== Caenorhabditis elegans C29E4.12 (Protein FMC1 homolog) ==

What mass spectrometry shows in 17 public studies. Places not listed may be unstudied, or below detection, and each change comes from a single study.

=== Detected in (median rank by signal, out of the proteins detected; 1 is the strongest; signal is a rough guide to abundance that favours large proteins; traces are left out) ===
  L4 larva  rank 1400 of 6000 (1 study)
  whole body  rank 1500 of 5200 (6 studies, 1200 to 2300)
  whole organism  rank 1400 of 3800 (5 studies, 1100 to 2900)
  whole animal  rank 1900 of 5200 (2 studies, 1800 to 2000)
  larva  rank 1700 of 3300 (1 study)
  young adult  rank 2200 of 5200 (2 studies, 1200 to 3100)
  gonad  rank 1600 of 2500 (1 study)
  dauer larva  rank 2200 of 3100 (1 study)

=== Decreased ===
  ufd-3 mutant vs wild type [whole Caenorhabditis elegans worms]: 1.6-fold (n=3)
  adult day 12 vs adult day 2, both control RNAi [whole adult Caenorhabditis elegans worms fed E. coli HT115]: 2.3-fold (n=5)

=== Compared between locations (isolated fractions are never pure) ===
  gonad vs intestine, single-worm tissue [Caenorhabditis elegans]: 3.4-fold higher (n=6)